**Rattus norvegicus Tmem87a – Transmembrane protein 87A**

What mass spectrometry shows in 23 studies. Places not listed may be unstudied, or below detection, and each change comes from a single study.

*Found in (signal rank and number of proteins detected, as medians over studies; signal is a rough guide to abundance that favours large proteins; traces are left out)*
- submandibular gland  #950 of 4700 (1 study)
- INS-1E cells  #1700 of 10000 (1 study)
- prostate  #1500 of 3900 (1 study)
- cultured neuronal cells  #2000 of 6300 (1 study)
- bone marrow mesenchymal stromal cells  #2700 of 7300 (1 study)
- INS-1 cells  #2500 of 5000 (1 study)
- RCS cells  #2100 of 3400 (1 study)
- neurointermediate lobe of pituitary  #3300 of 7400 (2 studies, 2900 to 3700)
- PC12 cells  #2500 of 3600 (1 study)
- R28 cells  #2900 of 4200 (1 study)
- glomerulus  #3500 of 6200 (1 study)
- cortical neurons  #3100 of 4700 (1 study)
- trigeminal ganglion  #3200 of 4800 (1 study)
- heart primordium  #4100 of 7200 (1 study)
- hippocampus  #4400 of 8000 (3 studies, 3900 to 4800)
- spinal cord  #4300 of 7100 (1 study)
- kidney tubules  #4000 of 5900 (1 study)
- primitive heart tube  #4500 of 7100 (1 study)

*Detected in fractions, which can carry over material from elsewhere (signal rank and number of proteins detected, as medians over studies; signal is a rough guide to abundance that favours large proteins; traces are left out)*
- cortical neurons, cell surface  #130 of 830 (1 study)
- INS-1E cells, membranes  #850 of 9300 (1 study)
- L6 myoblasts, membranes  #1400 of 6200 (1 study)

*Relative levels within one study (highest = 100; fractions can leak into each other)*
- fractions of INS-1E cells: membranes 100, whole 45, nucleus 17, cytoplasm 10

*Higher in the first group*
- angiotumoroid (tumor cells plus microvascular fragments) vs microvascular fragment spheroid [angiotumoroids of primary rat breast tumor cells co-cultured with adipose-derived microvascular fragments in low-attachment culture vs spheroids of rat adipose-derived microvascular fragments grown in low-attachment culture]: 1.7x (n=4)

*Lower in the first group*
- 3 days of differentiation vs undifferentiated myoblasts [membrane-enriched fraction of rat L6 myoblast cell line differentiated into myotubes]: 1.4x (n=3)
- 7-day myotubes vs undifferentiated myoblasts [membrane-enriched fraction of rat L6 myoblast cell line differentiated into myotubes]: 1.9x (n=3)

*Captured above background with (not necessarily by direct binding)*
- UV crosslinking vs no UV, after pacSph labelling [streptavidin pull-downs of pacSph-labelled sphingolipid-protein complexes from Sgpl1-knockout rat Ins1E cells]: 8x (n=4, technical repeats)

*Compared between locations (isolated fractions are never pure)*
- cytoplasm vs total lysate [Rattus norvegicus INS-1E cells]: 5.8x lower (n=3)
- membrane fraction vs total lysate [Rattus norvegicus INS-1E cells]: 1.8x higher (n=3)
- nucleus vs total lysate [Rattus norvegicus INS-1E cells]: 2.7x lower (n=3)